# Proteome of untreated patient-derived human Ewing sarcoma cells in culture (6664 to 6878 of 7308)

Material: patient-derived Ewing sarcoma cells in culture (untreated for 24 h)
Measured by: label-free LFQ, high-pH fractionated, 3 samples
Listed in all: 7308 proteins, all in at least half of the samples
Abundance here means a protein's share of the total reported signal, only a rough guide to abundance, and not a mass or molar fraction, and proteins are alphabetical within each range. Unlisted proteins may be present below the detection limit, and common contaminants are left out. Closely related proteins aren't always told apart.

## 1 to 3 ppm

| Gene | Protein name |
| --- | --- |
| ABHD4 | (Lyso)-N-acylphosphatidylethanolamine lipase |
| ACADSB | Short/branched chain specific acyl-CoA dehydrogenase, mitochondrial |
| ACOT11 | Acyl-coenzyme A thioesterase 11 |
| ADA2 | Adenosine deaminase 2 |
| ADNP2 | Activity-dependent neuroprotector homeobox protein 2 |
| AEBP1 | Adipocyte enhancer-binding protein 1 |
| AGPAT4 | 1-acyl-sn-glycerol-3-phosphate acyltransferase delta |
| AKTIP | AKT-interacting protein |
| ALDH1L2 | Mitochondrial 10-formyltetrahydrofolate dehydrogenase |
| AMD1 | S-adenosylmethionine decarboxylase proenzyme |
| AMOTL2 | Angiomotin-like protein 2 |
| ANGEL1 | Protein angel homolog 1 |
| ANKRD12 | Ankyrin repeat domain-containing protein 12 |
| ANKRD46 | Ankyrin repeat domain-containing protein 46 |
| ANKRD49 | Ankyrin repeat domain-containing protein 49 |
| ANKRD50 | Ankyrin repeat domain-containing protein 50 |
| ARFRP1 | ADP-ribosylation factor-related protein 1 |
| ARID4B | AT-rich interactive domain-containing protein 4B |
| ARMCX4 | Armadillo repeat-containing X-linked protein 4 |
| ATF6 | Cyclic AMP-dependent transcription factor ATF-6 alpha |
| B4GALT7 | Beta-1,4-galactosyltransferase 7 |
| BANP | Protein BANP |
| BBLN | Bublin coiled-coil protein |
| BBS7 | BBSome complex member BBS7 |
| BCAM | Basal cell adhesion molecule |
| BMP7 | Bone morphogenetic protein 7 |
| BOLA1 | BolA-like protein 1 |
| C1GALT1C1 | C1GALT1-specific chaperone 1 |
| C7orf25 | UPF0415 protein C7orf25 |
| CAAP1 | Caspase activity and apoptosis inhibitor 1 |
| CASP7 | Caspase-7 |
| CCDC59 | Thyroid transcription factor 1-associated protein 26 |
| CDR2L | Cerebellar degeneration-related protein 2-like |
| CEMIP | Cell migration-inducing and hyaluronan-binding protein |
| CENPX | Centromere protein X |
| CEP128 | Centrosomal protein of 128 kDa |
| CEP164 | Centrosomal protein of 164 kDa |
| CEP57 | Centrosomal protein of 57 kDa |
| CEP83 | Centrosomal protein of 83 kDa |
| CES2 | Cocaine esterase |
| CHD9 | Chromodomain-helicase-DNA-binding protein 9 |
| CHFR | E3 ubiquitin-protein ligase CHFR |
| CLOCK | Circadian locomoter output cycles protein kaput |
| CMC1 | COX assembly mitochondrial protein homolog |
| CNK3/IPCEF1/IPCEF1 | CNK3/IPCEF1 fusion protein |
| CNST | Consortin |
| CNTLN | Centlein |
| COLEC12 | Collectin-12 |
| CRMP1 | Dihydropyrimidinase-related protein 1 |
| CRYAB | Alpha-crystallin B chain |
| CUEDC2 | CUE domain-containing protein 2 |
| DAPK3 | Death-associated protein kinase 3 |
| DAZAP2 | DAZ-associated protein 2 |
| DCAF5 | DDB1- and CUL4-associated factor 5 |
| DCDC2 | Doublecortin domain-containing protein 2 |
| DENND5A | DENN domain-containing protein 5A |
| DHRS11 | Dehydrogenase/reductase SDR family member 11 |
| DIP2A | Disco-interacting protein 2 homolog A |
| DNAJB5 | DnaJ homolog subfamily B member 5 |
| DNAJC16 | DnaJ homolog subfamily C member 16 |
| DSP | Desmoplakin |
| DUOX1 | Dual oxidase 1 |
| E4F1 | Transcription factor E4F1 |
| ECHDC1 | Ethylmalonyl-CoA decarboxylase |
| EEIG2 | EEIG family member 2 |
| EFR3B | Protein EFR3 homolog B |
| ELAC1 | Zinc phosphodiesterase ELAC protein 1 |
| EPC2 | Enhancer of polycomb homolog 2 |
| ERN1 | Serine/threonine-protein kinase/endoribonuclease IRE1 |
| ESS2 | Splicing factor ESS-2 homolog |
| EXOG | Nuclease EXOG, mitochondrial |
| FAM171A1 | Protein FAM171A1 |
| FAM8A1 | Protein FAM8A1 |
| FANCG | Fanconi anemia group G protein |
| FBXO28 | F-box only protein 28 |
| FBXO45 | F-box/SPRY domain-containing protein 1 |
| FGL2 | Fibroleukin |
| FOXD3 | Forkhead box protein D3 |
| FPGT | Fucose-1-phosphate guanylyltransferase |
| FRK | Tyrosine-protein kinase FRK |
| FZR1 | Fizzy-related protein homolog |
| GALNT10 | Polypeptide N-acetylgalactosaminyltransferase 10 |
| GALT | Galactose-1-phosphate uridylyltransferase |
| GLI3 | Transcriptional activator GLI3 |
| GMEB2 | Glucocorticoid modulatory element-binding protein 2 |
| GNPTAB | N-acetylglucosamine-1-phosphotransferase subunits alpha/beta |
| GON4L | GON-4-like protein |
| GPBP1 | Vasculin |
| GTF2H5 | General transcription factor IIH subunit 5 |
| GTPBP3 | 5-taurinomethyluridine-[tRNA] synthase subunit GTPB3, mitochondrial |
| HACE1 | E3 ubiquitin-protein ligase HACE1 |
| HDAC7 | Histone deacetylase 7 |
| HNMT | Histamine N-methyltransferase |
| HTRA2 | Serine protease HTRA2, mitochondrial |
| IFT122 | Intraflagellar transport protein 122 homolog |
| IFT46 | Intraflagellar transport protein 46 homolog |
| IGF2 | Insulin-like growth factor 2 |
| ILRUN | Protein ILRUN |
| ING4 | Inhibitor of growth protein 4 |
| INO80 | Chromatin-remodeling ATPase INO80 |
| INPP5A | Inositol polyphosphate-5-phosphatase A |
| ISCA2 | Iron-sulfur cluster assembly 2 homolog, mitochondrial |
| ITPK1 | Inositol-tetrakisphosphate 1-kinase |
| ITPKC | Inositol-trisphosphate 3-kinase C |
| KCTD2 | BTB/POZ domain-containing protein KCTD2 |
| KITLG | Kit ligand |
| LPGAT1 | Acyl-CoA:lysophosphatidylglycerol acyltransferase 1 |
| LRIG3 | Leucine-rich repeats and immunoglobulin-like domains protein 3 |
| MANSC1 | MANSC domain-containing protein 1 |
| MIGA1 | Mitoguardin 1 |
| MPP7 | MAGUK p55 subfamily member 7 |
| MRPL35 | Large ribosomal subunit protein bL35m |
| MRS2 | Magnesium transporter MRS2 homolog, mitochondrial |
| MTM1 | Myotubularin |
| MUL1 | Mitochondrial ubiquitin ligase activator of NFKB 1 |
| MYBL2 | Myb-related protein B |
| MYRF | Myelin regulatory factor |
| MZT2A/MZT2B | Mitotic-spindle organizing protein 2A |
| NARS |  |
| NAT14 | Probable N-acetyltransferase 14 |
| NDEL1 | Nuclear distribution protein nudE-like 1 |
| NDN | Necdin |
| NETO1 | Neuropilin and tolloid-like protein 1 |
| NFATC4 | Nuclear factor of activated T-cells, cytoplasmic 4 |
| NFKBIL1 | NF-kappa-B inhibitor-like protein 1 |
| NPAT | Protein NPAT |
| NUDT8 | Mitochondrial coenzyme A diphosphatase NUDT8 |
| OAS2 | 2'-5'-oligoadenylate synthase 2 |
| OGFOD2 | 2-oxoglutarate and iron-dependent oxygenase domain-containing protein 2 |
| OIP5 | Protein Mis18-beta |
| OPHN1 | Oligophrenin-1 |
| PAG1 | Phosphoprotein associated with glycosphingolipid-enriched microdomains 1 |
| PCDHB8 | Protocadherin beta-8 |
| PCGF1 | Polycomb group RING finger protein 1 |
| PCMTD1 | Protein-L-isoaspartate O-methyltransferase domain-containing protein 1 |
| PDE1B | Dual specificity calcium/calmodulin-dependent 3',5'-cyclic nucleotide phosphodiesterase 1B |
| PEX12 | Peroxisome assembly protein 12 |
| PEX13 | Peroxisomal membrane protein PEX13 |
| PEX6 | Peroxisomal ATPase PEX6 |
| PHC1 | Polyhomeotic-like protein 1 |
| PHLDB3 | Pleckstrin homology-like domain family B member 3 |
| PIMREG | Protein PIMREG |
| PLEKHH3 | Pleckstrin homology domain-containing family H member 3 |
| POLK | DNA polymerase kappa |
| POU4F2 | POU domain, class 4, transcription factor 2 |
| PPCDC | Phosphopantothenoylcysteine decarboxylase |
| PPTC7 | Protein phosphatase PTC7 homolog |
| PRR12 | Proline-rich protein 12 |
| PSMG4 | Proteasome assembly chaperone 4 |
| PTCD2 | Pentatricopeptide repeat-containing protein 2, mitochondrial |
| PTDSS1 | Phosphatidylserine synthase 1 |
| PTEN | Phosphatidylinositol 3,4,5-trisphosphate 3-phosphatase and dual-specificity protein phosphatase PTEN |
| RAB30 | Ras-related protein Rab-30 |
| RAB3A | Ras-related protein Rab-3A |
| RAD51AP1 | RAD51-associated protein 1 |
| RAD54L | DNA repair and recombination protein RAD54-like |
| RAD9A | Cell cycle checkpoint control protein RAD9A |
| RECQL4 | ATP-dependent DNA helicase Q4 |
| RELB | Transcription factor RelB |
| RFX2 | DNA-binding protein RFX2 |
| RGS17 | Regulator of G-protein signaling 17 |
| RMND1 | Required for meiotic nuclear division protein 1 homolog |
| RND3 | Rho-related GTP-binding protein RhoE |
| RNF138 | E3 ubiquitin-protein ligase RNF138 |
| RPGR | X-linked retinitis pigmentosa GTPase regulator |
| RPS6KC1 | Ribosomal protein S6 kinase delta-1 |
| RUFY2 | RUN and FYVE domain-containing protein 2 |
| S100A13 | Protein S100-A13 |
| S1PR3 | Sphingosine 1-phosphate receptor 3 |
| SELENOP | Selenoprotein P |
| SENP7 | Sentrin-specific protease 7 |
| SERGEF | Secretion-regulating guanine nucleotide exchange factor |
| SFXN4 | Sideroflexin-4 |
| SLC16A2 | Monocarboxylate transporter 8 |
| SLC25A51 | Mitochondrial nicotinamide adenine dinucleotide transporter SLC25A51 |
| SLC30A6 | Zinc transporter 6 |
| SLC38A1 | Sodium-coupled neutral amino acid symporter 1 |
| SMOC2 | SPARC-related modular calcium-binding protein 2 |
| SNAP47 | Synaptosomal-associated protein 47 |
| SPRED2 | Sprouty-related, EVH1 domain-containing protein 2 |
| SRSF8 | Serine/arginine-rich splicing factor 8 |
| SS18L2 | SS18-like protein 2 |
| STON2 | Stonin-2 |
| SUFU | Suppressor of fused homolog |
| TAF12 | Transcription initiation factor TFIID subunit 12 |
| TAF9B | Transcription initiation factor TFIID subunit 9B |
| TBC1D16 | TBC1 domain family member 16 |
| TBC1D9 | TBC1 domain family member 9 |
| TENT5A | Terminal nucleotidyltransferase 5A |
| TEX30 | Testis-expressed protein 30 |
| TM2D1 | TM2 domain-containing protein 1 |
| TMEM106C | Transmembrane protein 106C |
| TNRC18 | Trinucleotide repeat-containing gene 18 protein |
| TRIM44 | Tripartite motif-containing protein 44 |
| TRIM9 | E3 ubiquitin-protein ligase TRIM9 |
| TRMT10A | tRNA methyltransferase 10 homolog A |
| TRMT61B | tRNA (adenine(58)-N(1))-methyltransferase, mitochondrial |
| TSPAN5 | Tetraspanin-5 |
| TTC38 | Tetratricopeptide repeat protein 38 |
| TULP3 | Tubby-related protein 3 |
| TVP23B/TVP23C | Golgi apparatus membrane protein TVP23 homolog B |
| TYRO3 | Tyrosine-protein kinase receptor TYRO3 |
| UBE2F | NEDD8-conjugating enzyme UBE2F |
| UBIAD1 | UbiA prenyltransferase domain-containing protein 1 |
| ULBP3 | UL16-binding protein 3 |
| USP54 | Ubiquitin carboxyl-terminal hydrolase 54 |
| VPS72 | Vacuolar protein sorting-associated protein 72 homolog |
| VRK2 | Serine/threonine-protein kinase VRK2 |
| WDR83 | WD repeat domain-containing protein 83 |
| WEE1 | Wee1-like protein kinase |
| ZNF330 | Zinc finger protein 330 |
| ZNF410 | Zinc finger protein 410 |
| ZNF618 | Zinc finger protein 618 |
| ZNF740 | Zinc finger protein 740 |
| ZNRF2 | E3 ubiquitin-protein ligase ZNRF2 |